# Sus scrofa AK3, GTP:AMP phosphotransferase AK3, mitochondrial [A0A5G2QPK4]

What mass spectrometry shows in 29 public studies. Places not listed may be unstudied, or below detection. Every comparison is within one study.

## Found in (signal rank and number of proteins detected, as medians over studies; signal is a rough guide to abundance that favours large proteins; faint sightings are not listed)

kidney; #300 of 3300 (1 study)
heart; #310 of 2400 (1 study)
liver; #420 of 3700 (2 studies, 410 to 420)
heart left ventricle; #350 of 2400 (2 studies, 230 to 470)
jejunum; #470 of 3500 (1 study)
stomach pylorus; #500 of 3000 (1 study)
glomerulus; #340 of 1400 (1 study)
anterior pituitary cells; #800 of 6400 (1 study)
pancreatic ductal organoids; #920 of 8300 (1 study)
skeletal muscle; #580 of 3000 (1 study)
heart; #400 of 1400 (1 study)
lung; #570 of 2800 (2 studies, 490 to 660)
pancreas; #910 of 6500 (2 studies, 870 to 940)
duodenum; #680 of 3500 (1 study)
caudate nucleus; #850 of 5100 (1 study)
cerebral cortex; #820 of 4600 (1 study)
peripheral blood mononuclear cells; #680 of 2800 (1 study)
longissimus dorsi muscle; #920 of 5100 (1 study)
ileum; #770 of 3300 (1 study)
lung; #890 of 4200 (2 studies, 880 to 900)
lung lower lobe; #780 of 3200 (1 study)
endometrium; #1000 of 5100 (1 study)
lung upper lobe; #820 of 2900 (1 study)
jejunum; #640 of 1300 (1 study)
stomach fundus; #880 of 2400 (1 study)
distal colon; #1100 of 3200 (1 study)
vocal fold; #800 of 1600 (1 study)
airway leukocytes; #1100 of 2400 (1 study)
jejunum (Sus scrofa domesticus with Porcine epidemic diarrhea virus); #820 of 1300 (1 study)
cecum; #1400 of 3500 (1 study)
sperm; #1200 of 1800 (1 study)
granulosa cells; #2000 of 4300 (1 study)
pituitary gland; #2500 of 6400 (1 study)
proximal colon; #2300 of 3500 (1 study)

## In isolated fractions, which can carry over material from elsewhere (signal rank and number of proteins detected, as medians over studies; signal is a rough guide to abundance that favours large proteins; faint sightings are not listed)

liver, microsomes; #300 of 1800 (1 study)
liver, cytosol; #270 of 1300 (1 study)

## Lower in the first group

PEDV infection vs uninfected control [jejunum of 7-day-old piglets]: 1.8-fold (n=7)

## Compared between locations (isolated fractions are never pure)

jejunum vs proximal colon [gastrointestinal mucus of adult pig]: 1.6-fold higher (n=3)